Plasmodium berghei PBANKA_1126200 protein DJ-1, putative

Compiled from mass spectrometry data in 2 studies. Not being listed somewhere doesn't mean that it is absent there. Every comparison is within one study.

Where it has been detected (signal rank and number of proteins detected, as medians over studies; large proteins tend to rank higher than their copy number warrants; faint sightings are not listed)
- zygotes  #100 of 1200 (1 study)
- salivary gland (Anopheles gambiae with Plasmodium berghei)  #1100 of 3000 (1 study)

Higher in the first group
- Plasmodium berghei infection vs uninfected — salivary glands of adult female Anopheles gambiae mosquitoes — quantified only in P. berghei infected (n=3)